== Newly synthesized secreted proteins from wild-type mouse prostate organoids ==

Prostate organoids grown from wild-type mice were cultured without doxycycline, and proteins they released into the medium were collected. Cells were fed azidohomoalanine, a methionine analogue that is built into newly made proteins, so these could be pulled out of the medium by click chemistry. This separates the cells' own secreted proteins from the far more abundant proteins already present in the culture medium and matrix.

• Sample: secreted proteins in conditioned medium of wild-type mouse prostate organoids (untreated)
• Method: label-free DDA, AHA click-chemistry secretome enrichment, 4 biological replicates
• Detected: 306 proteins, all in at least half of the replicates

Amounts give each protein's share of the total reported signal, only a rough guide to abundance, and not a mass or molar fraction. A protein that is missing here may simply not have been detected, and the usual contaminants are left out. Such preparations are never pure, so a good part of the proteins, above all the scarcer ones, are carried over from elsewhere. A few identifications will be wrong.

rank,gene,accession,protein,amount (ppm),usual location
1,Cdh1,P09803,Cadherin-1,150000,cell junction and adherens junction
2,Cpe,Q00493,Carboxypeptidase E,93000,cytoplasmic vesicle and secretory vesicle
3,Mmp7,Q10738,Matrilysin,58000,secreted and extracellular space
4,C3,P01027,Complement C3,47000,secreted and cell surface
5,Clstn1,Q9EPL2,Calsyntenin-1,45000,postsynaptic cell membrane and endoplasmic reticulum
6,Nucb1,Q02819,Nucleobindin-1,44000,Golgi and cytoplasm
7,Msln,Q61468,Mesothelin,39000,cell membrane and Golgi
8,Timp2,P25785,Metalloproteinase inhibitor 2,36000,secreted
9,Fn1,P11276,Fibronectin,23000,secreted and extracellular space
10,Igfbp3,P47878,Insulin-like growth factor-binding protein 3,21000,secreted
11,Lamc2,Q61092,Laminin subunit gamma-2,21000,secreted and extracellular space
12,B2m,P01887,Beta-2-microglobulin,20000,secreted
13,Ppbp,Q9EQI5,Chemokine subfamily B Cys-X-Cys,18000,
14,App,P12023,Amyloid-beta precursor protein,17000,cell membrane and membrane
15,Calcb,Q99MP3,Calcitonin gene-related peptide 2,16000,secreted
16,Dag1,Q62165,Dystroglycan 1,15000,secreted and extracellular space
17,Ecm1,F8WI14,Extracellular matrix protein 1,14000,
18,Ccn2,P29268,CCN family member 2,13000,secreted and extracellular space
19,Psap,Q61207,Prosaposin,12000,secreted and lysosome
20,Lamb3,Q61087,Laminin subunit beta-3,12000,secreted and extracellular space
21,Lama3,Q61789,Laminin subunit alpha-3,12000,secreted and extracellular space
22,Thbs1,P35441,Thrombospondin-1,11000,secreted and cell surface
23,Mfge8,P21956,Lactadherin,10000,membrane and secreted
24,Clca1,Q9D7Z6,Calcium-activated chloride channel regulator 1,9800,secreted and extracellular space
25,Clu,Q06890,Clusterin,9800,secreted and nucleus
26,Sdf4,Q61112,45 kDa calcium-binding protein,9300,Golgi
27,Plau,P06869,Urokinase-type plasminogen activator,8100,secreted
28,Cp,Q61147,Ceruloplasmin,7100,secreted
29,Nid1,P10493,Nidogen-1,7000,secreted and extracellular space
30,Papln,Q9EPX2,Papilin,6800,secreted
31,Efemp1,Q8BPB5,EGF-containing fibulin-like extracellular matrix protein 1,6600,secreted and extracellular space
32,Mmp14,P53690,Matrix metalloproteinase-14,6500,cell membrane and melanosome
33,Hspg2,E9PZ16,Basement membrane-specific heparan sulfate proteoglycan core protein,6300,
34,Serpine2,Q07235,Glia-derived nexin,5900,secreted and extracellular space
35,Cst3,P21460,Cystatin-C,5800,secreted
36,Grn,P28798,Progranulin,5700,secreted and lysosome
37,Aplp2,Q06335,Amyloid beta precursor like protein 2,5400,cell membrane and nucleus
38,Serpine1,P22777,Plasminogen activator inhibitor 1,5300,secreted
39,Lama1,P19137,Laminin subunit alpha-1,5000,secreted and extracellular space
40,Ptprf,A2A8L5,Receptor-type tyrosine-protein phosphatase F,4500,membrane
41,Prss22,Q9ER10,Brain-specific serine protease 4,4400,
42,Ltbp1,Q8CG19,Latent-transforming growth factor beta-binding protein 1,4400,secreted and extracellular space
43,Hgfac,Q9R098,Hepatocyte growth factor activator serine protease,4300,secreted
44,Psapl1,Q8C1C1,Proactivator polypeptide-like 1,3900,secreted
45,Pglyrp1,O88593,Peptidoglycan recognition protein 1,3900,cytoplasm and secreted
46,Pcolce,Q61398,Procollagen C-endopeptidase enhancer 1,3700,secreted
47,Ltbp4,Q8K4G1,Latent-transforming growth factor beta-binding protein 4,3300,secreted and extracellular space
48,Tinagl1,Q99JR5,Tubulointerstitial nephritis antigen-like,3300,secreted
49,Lsr,Q99KG5,Lipolysis-stimulated lipoprotein receptor,3200,cell membrane and cell junction
50,Vegfa,Q00731,"Vascular endothelial growth factor A, long form",2900,cytoplasm and nucleus
51,Ctsd,P18242,Cathepsin D,2800,lysosome and melanosome
52,Igfbp7,Q61581,Insulin-like growth factor-binding protein 7,2700,secreted
53,Ctsl,P06797,Procathepsin L,2500,lysosome and apical cell membrane
54,Pam,P97467,Peptidyl-glycine alpha-amidating monooxygenase,2200,cytoplasmic vesicle and secretory vesicle membrane
55,Nucb2,P81117,Nucleobindin-2,2100,cytoplasm and perikaryon
56,Hs6st1,Q9QYK5,Heparan-sulfate 6-O-sulfotransferase 1,2100,membrane
57,Lama5,Q61001,Laminin subunit alpha-5,2000,secreted and extracellular space
58,Plaur,P35456,Urokinase plasminogen activator surface receptor,2000,cell membrane and secreted
59,Tcn2,O88968,Transcobalamin-2,2000,secreted
60,Ldlr,P35951,Low-density lipoprotein receptor,2000,cell membrane and membrane
61,Galnt6,Q8C7U7,Polypeptide N-acetylgalactosaminyltransferase 6,2000,Golgi
62,F11r,O88792,Junctional adhesion molecule A,1900,cell junction and tight junction
63,Spink5,Q148R4,"Serine peptidase inhibitor, Kazal type 5",1900,
64,H2-D1/H2-L,P01899,"H-2 class I histocompatibility antigen, D-B alpha chain",1800,membrane
65,H2-K1/H2-D1,P01901,"H-2 class I histocompatibility antigen, K-B alpha chain",1800,membrane
66,Cxcl1,P12850,Growth-regulated alpha protein,1500,secreted
67,Itm2b,O89051,Integral membrane protein 2B,1500,Golgi and cell membrane
68,Fat1,F2Z4A3,FAT atypical cadherin 1,1400,
69,Cx3cl1,O35188,Fractalkine,1400,cell membrane and secreted
70,Ctsb,P10605,Cathepsin B,1400,lysosome and melanosome
71,Gpc4,P51655,Glypican-4,1400,cell membrane and secreted
72,Inhba,Q04998,Inhibin beta A chain,1400,secreted
73,Actb/Actg1,P60710,"Actin, cytoplasmic 1",1400,cytoplasm and cytoskeleton
74,Hist1h2bp/H2bc12/H2bc4/…,Q8CGP2,Histone H2B type 1-P,1400,nucleus and chromosome
75,Lamc1,P02468,Laminin subunit gamma-1,1300,secreted and extracellular space
76,Rnase4,Q9JJH1,Ribonuclease 4,1300,secreted
77,Plod1,Q9R0E2,"Procollagen-lysine,2-oxoglutarate 5-dioxygenase 1",1200,rough endoplasmic reticulum membrane
78,Adam10,O35598,Disintegrin and metalloproteinase domain-containing protein 10,1200,cell membrane and Golgi
79,Neo1,P97798,Neogenin,1100,cell membrane
80,St14,P56677,Suppressor of tumorigenicity 14 protein homolog,1000,membrane
81,Lgals3bp,Q07797,Galectin-3-binding protein,1000,secreted and extracellular space
82,Sema3c,Q62181,Semaphorin-3C,1000,secreted
83,B4galt1,P15535,"Beta-1,4-galactosyltransferase 1",1000,Golgi and cell membrane
84,Ccl20,O89093,C-C motif chemokine 20,990,secreted
85,Lamb1,P02469,Laminin subunit beta-1,950,secreted and extracellular space
86,Fgfbp1,O70514,Fibroblast growth factor-binding protein 1,930,secreted and extracellular space
87,Adamts1,P97857,A disintegrin and metalloproteinase with thrombospondin motifs 1,920,secreted and extracellular space
88,Cdh13,Q9WTR5,Cadherin-13,900,cell membrane and cytoplasm
89,Efna1,P52793,Ephrin-A1,900,cell membrane and secreted
90,Dnajb11,Q99KV1,DnaJ homolog subfamily B member 11,880,endoplasmic reticulum
91,Mmp15,O54732,Matrix metalloproteinase-15,870,membrane
92,Prss27,Q8BJR6,Serine protease 27,870,secreted
93,Wfdc2,Q9DAU7,WAP four-disulfide core domain protein 2,850,secreted
94,Cat,P24270,Catalase,850,peroxisome
95,Tnfrsf23,Q9ER63,Tumor necrosis factor receptor superfamily member 23,850,cell membrane
96,Pxdn,Q3UQ28,Peroxidasin homolog,820,secreted and extracellular space
97,Qsox1,Q8BND5,Sulfhydryl oxidase 1,810,Golgi and secreted
98,Dsp,E9Q557,Desmoplakin,800,cell junction and desmosome
99,Cxcl15,Q9WVL7,C-X-C motif chemokine 15,710,secreted
100,Galnt2,Q6PB93,Polypeptide N-acetylgalactosaminyltransferase 2,660,Golgi and secreted
101,Lypd3,Q91YK8,Ly6/PLAUR domain-containing protein 3,650,cell membrane
102,Adam8,Q05910,Disintegrin and metalloproteinase domain-containing protein 8,640,membrane
103,Wnt4,P22724,Protein Wnt-4,620,secreted and extracellular space
104,Ptgfrn,Q9WV91,Prostaglandin F2 receptor negative regulator,570,endoplasmic reticulum and Golgi
105,Jag1,Q9QXX0,Protein jagged-1,560,membrane and cell membrane
106,Kiaa0319l,Q8K135,Dyslexia-associated protein KIAA0319-like protein,560,cytoplasmic granule membrane and Golgi
107,Npnt,Q91V88,Nephronectin,550,secreted and extracellular space
108,Alcam,Q61490,CD166 antigen,540,cell membrane and cell projection
109,Rspo1,Q9Z132,R-spondin-1,520,secreted and nucleus
110,Metrnl,Q8VE43,Meteorin-like protein,500,secreted
111,Col4a1,P02463,Collagen alpha-1(IV) chain,500,secreted and extracellular space
112,Ctsc,P97821,Dipeptidyl peptidase 1,490,lysosome
113,Fbln1,Q08879,Fibulin-1,490,secreted and extracellular space
114,Sema4b,Q62179,Semaphorin-4B,480,membrane
115,P4hb,P09103,Protein disulfide-isomerase,470,endoplasmic reticulum and melanosome
116,Areg,P31955,Amphiregulin,460,membrane
117,Jup,Q02257,Junction plakoglobin,440,cell junction and adherens junction
118,Aldoa,P05064,Fructose-bisphosphate aldolase A,420,cytoplasm and myofibril
119,H4c1,P62806,Histone H4,410,nucleus and chromosome
120,Psmb1,O09061,Proteasome subunit beta type-1,410,cytoplasm and nucleus
121,Prnp,P04925,Major prion protein,390,cell membrane and Golgi
122,Ctsh,P49935,Pro-cathepsin H,390,lysosome
123,Lfng,O09010,"Beta-1,3-N-acetylglucosaminyltransferase lunatic fringe",380,Golgi
124,Sema4a,Q62178,Semaphorin-4A,370,cell membrane
125,Cxcl10,P17515,C-X-C motif chemokine 10,370,secreted
126,Sdcbp,O08992,Syntenin-1,360,cell junction and focal adhesion
127,Sema3f,O88632,Semaphorin-3F,360,secreted
128,Ptprs,B0V2N1,Receptor-type tyrosine-protein phosphatase S,350,cell membrane and cell projection
129,Ltbp3,Q61810,Latent-transforming growth factor beta-binding protein 3,330,secreted and extracellular space
130,Lbp,Q61805,Lipopolysaccharide-binding protein,330,secreted and cytoplasmic granule membrane
131,Crim1,Q9JLL0,Cysteine-rich motor neuron 1 protein,330,membrane
132,Efnb1,P52795,Ephrin-B1,320,cell membrane and membrane raft
133,Sema7a,Q9QUR8,Semaphorin-7A,320,cell membrane
134,Col18a1,P39061,Collagen alpha-1(XVIII) chain,320,secreted and extracellular space
135,Asah1,Q9WV54,Acid ceramidase,310,lysosome and secreted
136,Slpi,P97430,Antileukoproteinase,290,secreted
137,Ang,P21570,Angiogenin,290,secreted and nucleus
138,Gcnt2,Q6T5E4,Glucosaminyl (N-acetyl) transferase 2 (I blood group),280,
139,Moxd1,Q9CXI3,DBH-like monooxygenase protein 1,280,endoplasmic reticulum
140,Fat2,Q5F226,Protocadherin Fat 2,280,cell membrane and cell junction
141,Gdf15,Q9Z0J7,Growth/differentiation factor 15,280,secreted
142,Met,P16056,Hepatocyte growth factor receptor,270,membrane
143,Epcam,Q99JW5,Epithelial cell adhesion molecule,270,lateral cell membrane and cell junction
144,Cd44,P15379,CD44 antigen,240,cell membrane and cell projection
145,Atp6ap2,Q9CYN9,Renin receptor,240,endoplasmic reticulum and lysosome
146,Uxs1,Q91XL3,UDP-glucuronic acid decarboxylase 1,230,Golgi
147,Bmp3,Q8BHE5,Bone morphogenetic protein 3,230,secreted
148,Ddr1,Q03146,Epithelial discoidin domain-containing receptor 1,230,cell membrane
149,Olfml2a,Q8BHP7,Olfactomedin-like protein 2A,220,secreted
150,Pkm,P52480,Pyruvate kinase PKM,210,cytoplasm and nucleus
151,Furin,P23188,Furin,210,Golgi and cell membrane
152,Fstl4,Q5STE3,Follistatin-related protein 4,210,secreted
153,Tpi1,P17751,Triosephosphate isomerase,200,cytoplasm
154,Sulf2,Q8CFG0,Extracellular sulfatase Sulf-2,200,endoplasmic reticulum and Golgi
155,Adm2,Q7TNK8,Protein ADM2,190,secreted
156,Bmp1,P98063,Bone morphogenetic protein 1,190,Golgi and secreted
157,Gsto1,O09131,Glutathione S-transferase omega-1,190,cytoplasm and cytosol
158,Spint1,Q9R097,Kunitz-type protease inhibitor 1,190,secreted and cytoplasm
159,Serpinb11,Q9CQV3,Serpin B11,190,cytoplasm
160,Dnajb9,Q9QYI6,DnaJ homolog subfamily B member 9,180,endoplasmic reticulum
161,Eda2r,Q8BX35,Tumor necrosis factor receptor superfamily member 27,180,membrane
162,Ereg,Q61521,Proepiregulin,180,secreted and extracellular space
163,Ptk7,Q8BKG3,Inactive tyrosine-protein kinase 7,180,membrane and cell junction
164,Ppib,P24369,Peptidyl-prolyl cis-trans isomerase B,180,endoplasmic reticulum and melanosome
165,Adamtsl4,Q80T21,ADAMTS-like protein 4,170,secreted and extracellular space
166,Galnt1,O08912,Polypeptide N-acetylgalactosaminyltransferase 1,170,Golgi and secreted
167,Col17a1,Q07563,Collagen alpha-1(XVII) chain,160,cell junction and hemidesmosome
168,Hist1h2ap/Hist1h2ao/Hist1h2an/…,C0HKE9,Histone H2A type 1-P,160,nucleus and chromosome
169,Tsku,Q8CBR6,Tsukushi,160,secreted
170,Cpm,Q80V42,Carboxypeptidase M,150,cell membrane
171,Sdc4,O35988,Syndecan-4,150,membrane and secreted
172,Sfn,O70456,14-3-3 protein sigma,150,cytoplasm and nucleus
173,Plod2,Q9R0B9,"Procollagen-lysine,2-oxoglutarate 5-dioxygenase 2",150,rough endoplasmic reticulum membrane
174,Tnfrsf21,Q9EPU5,Tumor necrosis factor receptor superfamily member 21,150,cell membrane
175,Gapdh,P16858,Glyceraldehyde-3-phosphate dehydrogenase,140,cytoplasm and cytosol
176,Ephb6,O08644,Ephrin type-B receptor 6,130,cell membrane and secreted
177,Mgp,P19788,Matrix Gla protein,130,secreted
178,Sorl1,O88307,Sortilin-related receptor,120,Golgi and endosome membrane
179,Ntn4,Q9JI33,Netrin-4,120,secreted and extracellular space
180,Pcsk9,Q80W65,Proprotein convertase subtilisin/kexin type 9,120,cytoplasm and secreted
181,Hspa8/Hspa2,P63017,Heat shock cognate 71 kDa protein,120,cytoplasm and melanosome
182,Hspa5,P20029,Endoplasmic reticulum chaperone BiP,120,endoplasmic reticulum and melanosome
183,Man2b2,O54782,Epididymis-specific alpha-mannosidase,120,secreted
184,Notch2,O35516,Neurogenic locus notch homolog protein 2,120,cell membrane and nucleus
185,Dcbld2,Q91ZV3,"Discoidin, CUB and LCCL domain-containing protein 2",110,membrane
186,Ctsa,P16675,Lysosomal protective protein,110,lysosome
187,Mst1,P26928,Hepatocyte growth factor-like protein,110,secreted
188,Psca,P57096,Prostate stem cell antigen,110,cell membrane
189,Lman2,Q9DBH5,Vesicular integral-membrane protein VIP36,110,Golgi
190,Ggh,Q9Z0L8,Gamma-glutamyl hydrolase,110,secreted and extracellular space
191,Rnaset2b/Rnaset2a,C0HKG6,Ribonuclease T2-B,100,secreted and lysosome
192,Ccdc3,Q9D6Y1,Coiled-coil domain-containing protein 3,100,secreted
193,Cdh3,P10287,Cadherin-3,100,cell membrane
194,Bcam,Q9R069,Basal cell adhesion molecule,100,cell membrane
195,Efnb2,P52800,Ephrin-B2,100,cell membrane and cell junction
196,Eef1a1/Eef1a2,P10126,Elongation factor 1-alpha 1,95,cytoplasm and nucleus
197,Nectin1,Q9JKF6,Nectin-1,91,cell membrane and cell junction
198,Pkp1,P97350,Plakophilin-1,88,nucleus and cytoplasm
199,Sema6a,O35464,Semaphorin-6A,87,cell membrane
200,Ephb3,P54754,Ephrin type-B receptor 3,86,cell membrane and cell projection
201,Plxnb2,B2RXS4,Plexin-B2,85,cell membrane
202,Cxcl16,Q8BSU2,C-X-C motif chemokine 16,85,membrane
203,Prdx2,Q61171,Peroxiredoxin-2,82,cytoplasm
204,Twsg1,Q9EP52,Twisted gastrulation protein homolog 1,79,secreted
205,Slc39a10,Q6P5F6,Zinc transporter ZIP10,77,cell membrane and apical cell membrane
206,H2-Q4,Q8HWB2,"Histocompatibility 2, Q region locus 4",77,
207,Atp6ap1,Q9R1Q9,V-type proton ATPase subunit S1,74,endoplasmic reticulum and cytoplasmic vesicle
208,Cachd1,Q6PDJ1,VWFA and cache domain-containing protein 1,74,membrane
209,Fuca2,Q99KR8,Plasma alpha-L-fucosidase,73,secreted
210,Axl,Q00993,Tyrosine-protein kinase receptor UFO,71,cell membrane
211,Cant1,Q8VCF1,Soluble calcium-activated nucleotidase 1,68,endoplasmic reticulum and Golgi
212,Tnfrsf1a,P25118,Tumor necrosis factor receptor superfamily member 1A,65,cell membrane and Golgi
213,Ppia,P17742,Peptidyl-prolyl cis-trans isomerase A,65,cytoplasm and secreted
214,Epha1,Q60750,Ephrin type-A receptor 1,65,cell membrane
215,Cdcp1,Q5U462,CUB domain-containing protein 1,65,cell membrane
216,Ptprk,P35822,Receptor-type tyrosine-protein phosphatase kappa,63,membrane
217,Fam3d,P97805,Protein FAM3D,62,secreted
218,Ceacam1/Ceacam2,P31809,Cell adhesion molecule CEACAM1,61,cell membrane and lateral cell membrane
219,Plat,P11214,Tissue-type plasminogen activator,60,secreted and extracellular space
220,Oaf,Q8QZR4,Out at first protein homolog,59,
221,Rgmb,Q7TQ33,Repulsive guidance molecule B,59,cell membrane and membrane raft
222,Bhmt/Bhmt2,O35490,Betaine--homocysteine S-methyltransferase 1,59,cytoplasm and cytosol
223,Pcsk6,E9Q4D0,Proprotein convertase subtilisin/kexin type 6,58,
224,Mgat2,Q921V5,"Alpha-1,6-mannosyl-glycoprotein 2-beta-N-acetylglucosaminyltransferase",58,Golgi
225,Lrp1,Q91ZX7,Prolow-density lipoprotein receptor-related protein 1,57,cell membrane and membrane
226,Erp44,Q9D1Q6,Endoplasmic reticulum resident protein 44,57,endoplasmic reticulum
227,Nectin2,P32507,Nectin-2,56,cell membrane
228,Efna5,O08543,Ephrin-A5,54,cell membrane and membrane
229,Epha2,Q03145,Ephrin type-A receptor 2,53,cell membrane and cell projection
230,Tacstd2,Q8BGV3,Tumor-associated calcium signal transducer 2,50,membrane
231,Anxa2,P07356,Annexin A2,50,secreted and extracellular space
232,Cpd,O89001,Carboxypeptidase D,50,cell membrane
233,H1-4/H1-2/H1-3/…,P43274,Histone H1.4,48,nucleus and chromosome
234,Dsg2,O55111,Desmoglein-2,47,cell membrane and cell junction
235,Tmem132a,Q922P8,Transmembrane protein 132A,47,Golgi and endoplasmic reticulum
236,Fgfr2,D6RJK5,Receptor protein-tyrosine kinase,46,
237,Chit1,Q9D7Q1,Chitotriosidase-1,45,secreted and lysosome
238,Wfdc18,P62810,WAP four-disulfide core domain protein 18,45,secreted
239,Uba52/Rps27a/Ubb/…,P62984,Ubiquitin-ribosomal protein eL40 fusion protein,45,cytoplasm and nucleus
240,Gpc1,Q9QZF2,Glypican-1,41,cell membrane and endosome
241,Hspa1a/Hspa1b,Q61696,Heat shock 70 kDa protein 1A,41,cytoplasm and nucleus
242,Ywhag,P61982,14-3-3 protein gamma,40,cytoplasm and cytosol
243,Ldha,P06151,L-lactate dehydrogenase A chain,40,cytoplasm
244,Actn4/Actn1/Actn3,P57780,Alpha-actinin-4,40,nucleus and cytoplasm
245,Gm12888,Q3UW77,Predicted gene 12888,39,
246,Agrn,A2ASQ1,Agrin,38,synapse and cell membrane
247,Mgat5,Q8R4G6,"Alpha-1,6-mannosylglycoprotein 6-beta-N-acetylglucosaminyltransferase A",38,Golgi and perikaryon
248,Ephb2,P54763,Ephrin type-B receptor 2,37,cell membrane and cell projection
249,L1cam,P11627,Neural cell adhesion molecule L1,36,cell membrane and cell projection
250,Dstn,Q9R0P5,Destrin,35,
251,Plod3,Q9R0E1,Multifunctional procollagen lysine hydroxylase and glycosyltransferase LH3,35,rough endoplasmic reticulum and endoplasmic reticulum
252,Hsp90b1,P08113,Endoplasmin,34,endoplasmic reticulum and sarcoplasmic reticulum lumen
253,Hsp90ab1,P11499,Heat shock protein HSP 90-beta,33,cytoplasm and melanosome
254,Lgals3,P16110,Galectin-3,32,cytoplasm and nucleus
255,Lman2l,P59481,VIP36-like protein,32,endoplasmic reticulum and Golgi
256,Calu,O35887,Calumenin,30,endoplasmic reticulum and Golgi
257,Bmp7,P23359,Bone morphogenetic protein 7,30,secreted
258,Prdx1,P35700,Peroxiredoxin-1,30,cytoplasm
259,Csf1,P07141,Macrophage colony-stimulating factor 1,29,cell membrane and secreted
260,Pdia3,P27773,Protein disulfide-isomerase A3,29,endoplasmic reticulum and melanosome
261,Selenop,P70274,Selenoprotein P,29,secreted
262,Qsox2,Q3TMX7,Sulfhydryl oxidase 2,29,membrane
263,Golim4,Q8BXA1,Golgi integral membrane protein 4,26,Golgi and endosome membrane
264,Fuca1,Q99LJ1,Tissue alpha-L-fucosidase,25,lysosome
265,Ppt1,O88531,Palmitoyl-protein thioesterase 1,25,lysosome and secreted
266,Nog,P97466,Noggin,24,secreted
267,Pdia4,P08003,Protein disulfide-isomerase A4,22,endoplasmic reticulum and melanosome
268,Msn,P26041,Moesin,22,cell membrane and cytoplasm
269,Igsf8,Q8R366,Immunoglobulin superfamily member 8,22,cell membrane
270,Ppic,P30412,Peptidyl-prolyl cis-trans isomerase C,22,cytoplasm
271,Fcn1,O70165,Ficolin-1,21,secreted and cell membrane
272,Stc2,O88452,Stanniocalcin-2,21,secreted
273,Pfn1,P62962,Profilin-1,21,cytoplasm and cytoskeleton
274,Ifi30,Q9ESY9,Gamma-interferon-inducible lysosomal thiol reductase,20,secreted and lysosome
275,Cxcl5,P50228,C-X-C motif chemokine 5,20,secreted
276,Sema3d,Q8BH34,Semaphorin-3D,20,secreted
277,Notch1,Q01705,Neurogenic locus notch homolog protein 1,20,cell membrane and late endosome membrane
278,Dsc2,P55292,Desmocollin-2,20,cell membrane and cell junction
279,Fam3b,Q9D309,Protein FAM3B,19,secreted
280,Tagln2,Q9WVA4,Transgelin-2,17,
281,Ahcy,P50247,Adenosylhomocysteinase,17,cytoplasm and melanosome
282,Edn1,P22387,Endothelin-1,17,secreted
283,Aamdc,Q8R0P4,Mth938 domain-containing protein,17,cytoplasm
284,Minpp1,Q9Z2L6,Multiple inositol polyphosphate phosphatase 1,17,endoplasmic reticulum and secreted
285,Lcn2,P11672,Neutrophil gelatinase-associated lipocalin,17,secreted and cytoplasmic granule lumen
286,Plxdc2,Q9DC11,Plexin domain-containing protein 2,16,membrane
287,Pgk1,P09411,Phosphoglycerate kinase 1,15,cytoplasm and cytosol
288,Timp1,P12032,Metalloproteinase inhibitor 1,14,secreted
289,Robo1,O89026,Roundabout homolog 1,14,cell membrane and cell projection
290,Vwa1,Q8R2Z5,von Willebrand factor A domain-containing protein 1,14,secreted and extracellular space
291,Lamb2,Q61292,Laminin subunit beta-2,14,secreted and extracellular space
292,Nectin4,Q8R007,Nectin-4,13,cell membrane and cell junction
293,Btd,Q8CIF4,Biotinidase,13,secreted and extracellular space
294,Nbl1,Q61477,Neuroblastoma suppressor of tumorigenicity 1,12,secreted
295,Man2a1,P27046,Alpha-mannosidase 2,11,Golgi
296,Ywhaz,P63101,14-3-3 protein zeta/delta,11,cytoplasm and melanosome
297,Dsg3,O35902,Desmoglein-3,10,cell membrane and cell junction
298,Tpp1,O89023,Tripeptidyl-peptidase 1,10,lysosome and melanosome
299,Ext2,P70428,Exostosin-2,9.4,Golgi and endoplasmic reticulum
300,Pltp,P55065,Phospholipid transfer protein,8.7,secreted and nucleus
301,Adgrg6,Q6F3F9,Adhesion G-protein coupled receptor G6,8.6,cell membrane
302,Tgfbr3,O88393,Transforming growth factor beta receptor type 3,7.7,cell membrane and secreted
303,Capg,P24452,Macrophage-capping protein,7.2,nucleus and cytoplasm
304,Ptprg,Q05909,Receptor-type tyrosine-protein phosphatase gamma,6.5,membrane
305,Epha4,Q03137,Ephrin type-A receptor 4,4,cell membrane and cell projection
306,Serpina9,Q9D7D2,Serpin A9,2.7,secreted

Shed E-cadherin, carboxypeptidase E and matrilysin lead the list, followed by a broad set of basement membrane and matrix proteins, including all three laminin-332 chains (Lama3, Lamb3, Lamc2), nidogen and perlecan. Protease regulators such as Timp2, Serpine1 and Serpine2, and the protease urokinase, are also prominent, as expected from epithelial conditioned medium. Intracellular chaperones such as Hspa1a and Pdia3 sit near the bottom and most likely reflect some cell leakage.